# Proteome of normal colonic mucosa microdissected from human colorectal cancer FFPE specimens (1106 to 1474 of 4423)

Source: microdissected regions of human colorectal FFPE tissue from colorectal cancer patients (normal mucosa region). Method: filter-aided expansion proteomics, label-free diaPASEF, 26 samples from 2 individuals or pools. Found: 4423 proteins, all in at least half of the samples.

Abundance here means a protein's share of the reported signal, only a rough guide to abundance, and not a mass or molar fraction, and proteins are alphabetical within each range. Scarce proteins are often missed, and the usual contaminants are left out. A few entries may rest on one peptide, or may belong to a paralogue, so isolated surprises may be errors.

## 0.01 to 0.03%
ABCE1 (ATP-binding cassette sub-family E member 1)
ABHD11 (sn-1-specific diacylglycerol lipase ABHD11)
ACOT11 (Acyl-coenzyme A thioesterase 11)
ACOT13 (Acyl-coenzyme A thioesterase 13)
ACOX1 (Peroxisomal acyl-coenzyme A oxidase 1)
ACSF3 (Malonate--CoA ligase ACSF3, mitochondrial)
ACSL4 (Long-chain-fatty-acid--CoA ligase 4)
ACSL5 (Long-chain-fatty-acid--CoA ligase 5)
ACSL6 (Long-chain-fatty-acid--CoA ligase 6)
ACTBL2 (Beta-actin-like protein 2)
ADNP (Activity-dependent neuroprotector homeobox protein)
ADSS2 (Adenylosuccinate synthetase isozyme 2)
AFDN (Afadin)
AHNAK2 (Protein AHNAK2)
AK4 (Adenylate kinase 4, mitochondrial)
ALDH16A1 (Aldehyde dehydrogenase family 16 member A1)
ALDH5A1 (Succinate-semialdehyde dehydrogenase, mitochondrial)
ALG1 (Chitobiosyldiphosphodolichol beta-mannosyltransferase)
ALG5 (Dolichyl-phosphate beta-glucosyltransferase)
AP1S1 (AP-1 complex subunit sigma-1A)
API5 (Apoptosis inhibitor 5)
ARG1 (Arginase-1)
ARHGEF16 (Rho guanine nucleotide exchange factor 16)
ASPH (Aspartyl/asparaginyl beta-hydroxylase)
ATG7 (Ubiquitin-like modifier-activating enzyme ATG7)
ATP13A1 (Endoplasmic reticulum transmembrane helix translocase)
ATP6V0A2 (V-type proton ATPase 116 kDa subunit a 2)
ATP9A (Probable phospholipid-transporting ATPase IIA)
ATXN2L (Ataxin-2-like protein)
AUH (Methylglutaconyl-CoA hydratase, mitochondrial)
BAG6 (Large proline-rich protein BAG6)
BCLAF1 (Bcl-2-associated transcription factor 1)
BMS1 (Ribosome biogenesis protein BMS1 homolog)
BPNT1 (3'(2'),5'-bisphosphate nucleotidase 1)
BTK (Tyrosine-protein kinase BTK)
C1QB (Complement C1q subcomponent subunit B)
C4B (Complement C4-B)
C8orf33 (UPF0488 protein C8orf33)
C9 (Complement component C9)
CACNG6 (Voltage-dependent calcium channel gamma-6 subunit)
CALU (Calumenin)
CASP1 (Caspase-1)
CASP3 (Caspase-3)
CCDC6 (Coiled-coil domain-containing protein 6)
CD14 (Monocyte differentiation antigen CD14)
CD99 (CD99 antigen)
CDC5L (Cell division cycle 5-like protein)
CDK11A (Cyclin-dependent kinase 11A)
CENPV (Centromere protein V)
CES2 (Cocaine esterase)
CHD4 (Chromodomain-helicase-DNA-binding protein 4)
CHMP1A (Charged multivesicular body protein 1a)
CHMP3 (Charged multivesicular body protein 3)
CKAP5 (Cytoskeleton-associated protein 5)
CNN3 (Calponin-3)
COASY (Bifunctional coenzyme A synthase)
COG4 (Conserved oligomeric Golgi complex subunit 4)
COG5 (Conserved oligomeric Golgi complex subunit 5)
COG7 (Conserved oligomeric Golgi complex subunit 7)
COL16A1 (Collagen alpha-1(XVI) chain)
COLGALT1 (Procollagen galactosyltransferase 1)
COQ9 (Ubiquinone biosynthesis protein COQ9, mitochondrial)
CORO7 (Coronin-7)
CPD (Carboxypeptidase D)
CPPED1 (Serine/threonine-protein phosphatase CPPED1)
CRYM (Ketimine reductase mu-crystallin)
CSTF3 (Cleavage stimulation factor subunit 3)
CTBP2 (C-terminal-binding protein 2)
CUL1 (Cullin-1)
CYB5R1 (NADH-cytochrome b5 reductase 1)
CYB5R3 (NADH-cytochrome b5 reductase 3)
DBN1 (Drebrin)
DBT (Lipoamide acyltransferase component of branched-chain alpha-keto acid dehydrogenase complex, mitochondrial)
DCPS (m7GpppX diphosphatase)
DCTN1 (Dynactin subunit 1)
DCTN2 (Dynactin subunit 2)
DDAH2 (Putative hydrolase DDAH2)
DDX18 (ATP-dependent RNA helicase DDX18)
DDX19A (ATP-dependent RNA helicase DDX19A)
DDX23 (Probable ATP-dependent RNA helicase DDX23)
DDX46 (Probable ATP-dependent RNA helicase DDX46)
DENND2D (DENN domain-containing protein 2D)
DENR (Density-regulated protein)
DIAPH1 (Protein diaphanous homolog 1)
DNAJA2 (DnaJ homolog subfamily A member 2)
DNAJC11 (DnaJ homolog subfamily C member 11)
DNAJC3 (DnaJ homolog subfamily C member 3)
DRG1 (Developmentally-regulated GTP-binding protein 1)
DSC2 (Desmocollin-2)
DTYMK (Thymidylate kinase)
DUT (Deoxyuridine 5'-triphosphate nucleotidohydrolase, mitochondrial)
DYNC1I2 (Cytoplasmic dynein 1 intermediate chain 2)
EFTUD2 (116 kDa U5 small nuclear ribonucleoprotein component)
EIF2B4 (Translation initiation factor eIF2B subunit delta)
EIF2S2 (Eukaryotic translation initiation factor 2 subunit 2)
EIF3I (Eukaryotic translation initiation factor 3 subunit I)
EIF4E (Eukaryotic translation initiation factor 4E)
EML2 (Echinoderm microtubule-associated protein-like 2)
EPB41 (Protein 4.1)
EPB41L1 (Band 4.1-like protein 1)
EPHX2 (Bifunctional epoxide hydrolase 2)
EPPK1 (Epiplakin)
EPS8L2 (Epidermal growth factor receptor kinase substrate 8-like protein 2)
ERG28 (Ergosterol biosynthetic protein 28 homolog)
ERGIC1 (Endoplasmic reticulum-Golgi intermediate compartment protein 1)
ERGIC2 (Endoplasmic reticulum-Golgi intermediate compartment protein 2)
ESYT1 (Extended synaptotagmin-1)
ESYT2 (Extended synaptotagmin-2)
F11R (Junctional adhesion molecule A)
FABP1 (Fatty acid-binding protein, liver)
FAH (Fumarylacetoacetase)
FARP1 (FERM, ARHGEF and pleckstrin domain-containing protein 1)
FCHO2 (F-BAR domain only protein 2)
FERMT2 (Fermitin family homolog 2)
FERMT3 (Fermitin family homolog 3)
FHL2 (Four and a half LIM domains protein 2)
FKBP11 (Peptidyl-prolyl cis-trans isomerase FKBP11)
FUBP3 (Far upstream element-binding protein 3)
GAK (Cyclin-G-associated kinase)
GALM (Galactose mutarotase)
GALNT3 (Polypeptide N-acetylgalactosaminyltransferase 3)
GAR1 (H/ACA ribonucleoprotein complex subunit 1)
GATAD2A (Transcriptional repressor p66-alpha)
GBE1 (1,4-alpha-glucan-branching enzyme)
GCA (Grancalcin)
GFM1 (Elongation factor G, mitochondrial)
GLIPR2 (Golgi-associated plant pathogenesis-related protein 1)
GLO1 (Lactoylglutathione lyase)
GMPR2 (GMP reductase 2)
GNA13 (Guanine nucleotide-binding protein subunit alpha-13)
GNAI3 (Guanine nucleotide-binding protein G(i) subunit alpha-3)
GNAQ (Guanine nucleotide-binding protein G(q) subunit alpha)
GNE (Bifunctional UDP-N-acetylglucosamine 2-epimerase/N-acetylmannosamine kinase)
GNG7 (Guanine nucleotide-binding protein G(I)/G(S)/G(O) subunit gamma-7)
GNPDA1 (Glucosamine-6-phosphate deaminase 1)
GOLPH3L (Golgi phosphoprotein 3-like)
GORASP2 (Golgi reassembly-stacking protein 2)
GPD1L (Glycerol-3-phosphate dehydrogenase 1-like protein)
GPD2 (Glycerol-3-phosphate dehydrogenase, mitochondrial)
GSTP1 (Glutathione S-transferase P)
HBD (Hemoglobin subunit delta)
HCLS1 (Hematopoietic lineage cell-specific protein)
HDGF (Hepatoma-derived growth factor)
HGS (Hepatocyte growth factor-regulated tyrosine kinase substrate)
HIBADH (3-hydroxyisobutyrate dehydrogenase, mitochondrial)
HIBCH (3-hydroxyisobutyryl-CoA hydrolase, mitochondrial)
HID1 (Protein HID1)
HNRNPH3 (Heterogeneous nuclear ribonucleoprotein H3)
HSD17B11 (Estradiol 17-beta-dehydrogenase 11)
HSD17B2 (17-beta-hydroxysteroid dehydrogenase type 2)
HSD17B4 (Peroxisomal multifunctional enzyme type 2)
HSPA4 (Heat shock 70 kDa protein 4)
HUWE1 (E3 ubiquitin-protein ligase HUWE1)
IGF2BP2 (Insulin-like growth factor 2 mRNA-binding protein 2)
IGHV3-30 (Immunoglobulin heavy variable 3-30)
IGHV3-66 (Immunoglobulin heavy variable 3-66)
IGKV1-12 (Immunoglobulin kappa variable 1-12)
IGLV3-19 (Immunoglobulin lambda variable 3-19)
IGLV8-61 (Immunoglobulin lambda variable 8-61)
ILK (Scaffold protein ILK)
INF2 (Inverted formin-2)
IPO7 (Importin-7)
ITGA3 (Integrin alpha-3)
ITGB4 (Integrin beta-4)
ITIH4 (Inter-alpha-trypsin inhibitor heavy chain H4)
ITPA (Inosine triphosphate pyrophosphatase)
KIF13B (Kinesin-like protein KIF13B)
KRAS (GTPase KRas)
LAMA4 (Laminin subunit alpha-4)
LAMA5 (Laminin subunit alpha-5)
LAMB2 (Laminin subunit beta-2)
LAMC1 (Laminin subunit gamma-1)
LARS1 (Leucine--tRNA ligase, cytoplasmic)
LARS2 (Leucine--tRNA ligase, mitochondrial)
LMF2 (Lipase maturation factor 2)
LMOD1 (Leiomodin-1)
LPCAT2 (Lysophosphatidylcholine acyltransferase 2)
LSM8 (U6 snRNA-associated Sm-like protein LSm8)
LSP1 (Lymphocyte-specific protein 1)
LYZ (Lysozyme C)
MAP2K1 (Dual specificity mitogen-activated protein kinase kinase 1)
MAP2K2 (Dual specificity mitogen-activated protein kinase kinase 2)
MAP7 (Ensconsin)
MCM5 (DNA replication licensing factor MCM5)
MCTS1 (Malignant T-cell-amplified sequence 1)
MGST2 (Microsomal glutathione S-transferase 2)
MIF (Macrophage migration inhibitory factor)
MKLN1 (Muskelin)
MLEC (Malectin)
MOGS (Mannosyl-oligosaccharide glucosidase)
MRPL21 (Large ribosomal subunit protein bL21m)
MRPS28 (Small ribosomal subunit protein bS1m)
MTAP (S-methyl-5'-thioadenosine phosphorylase)
MTREX (Exosome RNA helicase MTR4)
MYO18A (Unconventional myosin-XVIIIa)
MYO1A (Unconventional myosin-Ia)
MYO1B (Unconventional myosin-Ib)
MYO5B (Unconventional myosin-Vb)
MYO7B (Unconventional myosin-VIIb)
NAA15 (N-alpha-acetyltransferase 15, NatA auxiliary subunit)
NADSYN1 (Glutamine-dependent NAD(+) synthetase)
NAGK (N-acetyl-D-glucosamine kinase)
NCOA5 (Nuclear receptor coactivator 5)
NDUFA10 (NADH dehydrogenase [ubiquinone] 1 alpha subcomplex subunit 10, mitochondrial)
NDUFA2 (NADH dehydrogenase [ubiquinone] 1 alpha subcomplex subunit 2)
NDUFA9 (NADH dehydrogenase [ubiquinone] 1 alpha subcomplex subunit 9, mitochondrial)
NDUFB4 (NADH dehydrogenase [ubiquinone] 1 beta subcomplex subunit 4)
NID1 (Nidogen-1)
NQO1 (NAD(P)H dehydrogenase [quinone] 1)
NSF (Vesicle-fusing ATPase)
NUCKS1 (Nuclear ubiquitous casein and cyclin-dependent kinase substrate 1)
NUMB (Protein numb homolog)
OGA (Protein O-GlcNAcase)
PACSIN2 (Protein kinase C and casein kinase substrate in neurons protein 2)
PAFAH1B3 (Platelet-activating factor acetylhydrolase IB subunit alpha1)
PARP14 (Protein mono-ADP-ribosyltransferase PARP14)
PAXX (Protein PAXX)
PCBD1 (Pterin-4-alpha-carbinolamine dehydratase)
PDXK (Pyridoxal kinase)
PEF1 (Peflin)
PGM3 (Phosphoacetylglucosamine mutase)
PGM5 (Phosphoglucomutase-like protein 5)
PITPNB (Phosphatidylinositol transfer protein beta isoform)
PLG (Plasminogen)
PLS1 (Plastin-1)
PMM2 (Phosphomannomutase 2)
PMPCA (Mitochondrial-processing peptidase subunit alpha)
PMPCB (Mitochondrial-processing peptidase subunit beta)
POLB (DNA polymerase beta)
POLR2B (DNA-directed RNA polymerase II subunit RPB2)
PPCS (Phosphopantothenate--cysteine ligase)
PPIH (Peptidyl-prolyl cis-trans isomerase H)
PPIP5K2 (Inositol hexakisphosphate and diphosphoinositol-pentakisphosphate kinase 2)
PPM1A (Protein phosphatase 1A)
PPM1B (Protein phosphatase 1B)
PPP1CA (Serine/threonine-protein phosphatase PP1-alpha catalytic subunit)
PPP1R12A (Protein phosphatase 1 regulatory subunit 12A)
PPP1R18 (Phostensin)
PPP3CA (Protein phosphatase 3 catalytic subunit alpha)
PRELP (Prolargin)
PRKAA1 (5'-AMP-activated protein kinase catalytic subunit alpha-1)
PRKAG1 (5'-AMP-activated protein kinase subunit gamma-1)
PRPF6 (Pre-mRNA-processing factor 6)
PRPF8 (Pre-mRNA-processing-splicing factor 8)
PSMC6 (26S proteasome regulatory subunit 10B)
PSMD13 (26S proteasome non-ATPase regulatory subunit 13)
PSMD14 (26S proteasome non-ATPase regulatory subunit 14)
PSMD5 (26S proteasome non-ATPase regulatory subunit 5)
PSMD6 (26S proteasome non-ATPase regulatory subunit 6)
PSMD7 (26S proteasome non-ATPase regulatory subunit 7)
PSMD9 (26S proteasome non-ATPase regulatory subunit 9)
PTBP3 (Polypyrimidine tract-binding protein 3)
PTGES2 (Prostaglandin E synthase 2)
PTGES3 (Prostaglandin E synthase 3)
PURA (Transcriptional activator protein Pur-alpha)
PYGL (Glycogen phosphorylase, liver form)
QKI (KH domain-containing RNA-binding protein QKI)
RAB1B (Ras-related protein Rab-1B)
RBM10 (RNA-binding protein 10)
RBM39 (RNA-binding protein 39)
RBM4 (RNA-binding protein 4)
RELA (Transcription factor p65)
RFC4 (Replication factor C subunit 4)
RHOG (Rho-related GTP-binding protein RhoG)
RNASE3 (Eosinophil cationic protein)
RNASEH2C (Ribonuclease H2 subunit C)
RPIA (Ribose-5-phosphate isomerase)
RPL11 (Large ribosomal subunit protein uL5)
RPL22 (Large ribosomal subunit protein eL22)
RPL24 (Large ribosomal subunit protein eL24)
RPL35 (Large ribosomal subunit protein uL29)
RPL36 (Large ribosomal subunit protein eL36)
RPS10 (Small ribosomal subunit protein eS10)
RPS15 (Small ribosomal subunit protein uS19)
RPS17 (Small ribosomal subunit protein eS17)
RPS28 (Small ribosomal subunit protein eS28)
RPS6KA3 (Ribosomal protein S6 kinase alpha-3)
RRP12 (RRP12-like protein)
RSL1D1 (Ribosomal L1 domain-containing protein 1)
RTN4 (Reticulon-4)
RUVBL1 (RuvB-like 1)
S100A10 (Protein S100-A10)
S100A8 (Protein S100-A8)
SAR1A (Small COPII coat GTPase SAR1A)
SARS1 (Serine--tRNA ligase, cytoplasmic)
SCARA5 (Scavenger receptor class A member 5)
SCARB2 (Lysosome membrane protein 2)
SCP2 (Sterol carrier protein 2)
SDHB (Succinate dehydrogenase [ubiquinone] iron-sulfur subunit, mitochondrial)
SEC16A (Protein transport protein Sec16A)
SEC62 (Translocation protein SEC62)
SELENOH (Selenoprotein H)
SERPINB9 (Serpin B9)
SF3A2 (Splicing factor 3A subunit 2)
SF3A3 (Splicing factor 3A subunit 3)
SF3B3 (Splicing factor 3B subunit 3)
SFXN3 (Sideroflexin-3)
SGCD (Delta-sarcoglycan)
SH3GL1 (Endophilin-A2)
SHROOM3 (Protein Shroom3)
SIAE (Sialate O-acetylesterase)
SLAIN2 (SLAIN motif-containing protein 2)
SLC25A10 (Mitochondrial dicarboxylate carrier)
SLC25A11 (Mitochondrial 2-oxoglutarate/malate carrier protein)
SLC25A12 (Electrogenic aspartate/glutamate antiporter SLC25A12, mitochondrial)
SLC25A22 (Mitochondrial glutamate carrier 1)
SLC25A6 (ADP/ATP translocase 3)
SLC27A3 (Long-chain fatty acid transport protein 3)
SLC44A2 (Choline transporter-like protein 2)
SLC67A1 (Solute carrier family 67 member A1)
SMAP2 (Stromal membrane-associated protein 2)
SMARCA5 (SWI/SNF-related matrix-associated actin-dependent regulator of chromatin subfamily A member 5)
SMARCC2 (SWI/SNF complex subunit SMARCC2)
SMTN (Smoothelin)
SNAP91 (Clathrin coat assembly protein AP180)
SNRPA (U1 small nuclear ribonucleoprotein A)
SNX2 (Sorting nexin-2)
SNX3 (Sorting nexin-3)
SPR (Sepiapterin reductase)
SSR1 (Translocon-associated protein subunit alpha)
SSR4 (Translocon-associated protein subunit delta)
ST13 (Hsc70-interacting protein)
STN1 (CST complex subunit STN1)
STT3B (Dolichyl-diphosphooligosaccharide--protein glycosyltransferase subunit STT3B)
STX12 (Syntaxin-12)
STX4 (Syntaxin-4)
STXBP2 (Syntaxin-binding protein 2)
STXBP3 (Syntaxin-binding protein 3)
SUCLA2 (Succinate--CoA ligase [ADP-forming] subunit beta, mitochondrial)
SUGT1 (Protein SGT1 homolog)
SYNE2 (Nesprin-2)
TBCB (Tubulin-folding cofactor B)
TCOF1 (Treacle protein)
TES (Testin)
THUMPD1 (THUMP domain-containing protein 1)
TIMM10 (Mitochondrial import inner membrane translocase subunit Tim10)
TM9SF4 (Transmembrane 9 superfamily member 4)
TMED4 (Transmembrane emp24 domain-containing protein 4)
TMEM11 (Transmembrane protein 11, mitochondrial)
TMEM30A (Cell cycle control protein 50A)
TMEM43 (Transmembrane protein 43)
TMEM67 (Meckelin)
TMT1A (Thiol S-methyltransferase TMT1A)
TMT1B (Thiol S-methyltransferase TMT1B)
TNKS1BP1 (182 kDa tankyrase-1-binding protein)
TOLLIP (Toll-interacting protein)
TPD52 (Tumor protein D52)
TPP2 (Tripeptidyl-peptidase 2)
TPT1 (Translationally-controlled tumor protein)
TRIM2 (Tripartite motif-containing protein 2)
TRPM4 (Transient receptor potential cation channel subfamily M member 4)
TSN (Translin)
TSPAN13 (Tetraspanin-13)
TTC3 (E3 ubiquitin-protein ligase TTC3)
U2AF1L5
U2SURP (U2 snRNP-associated SURP motif-containing protein)
UBE2K (Ubiquitin-conjugating enzyme E2 K)
UCHL1 (Ubiquitin carboxyl-terminal hydrolase isozyme L1)
UFM1 (Ubiquitin-fold modifier 1)
UQCRH (Cytochrome b-c1 complex subunit 6, mitochondrial)
URGCP (Up-regulator of cell proliferation)
VAV1 (Proto-oncogene vav)
VILL (Villin-like protein)
VPS13C (Intermembrane lipid transfer protein VPS13C)
VPS52 (Vacuolar protein sorting-associated protein 52 homolog)
XPO7 (Exportin-7)
YARS1 (Tyrosine--tRNA ligase, cytoplasmic)
ZMPSTE24 (CAAX prenyl protease 1 homolog)
ZNF638 (Zinc finger protein 638)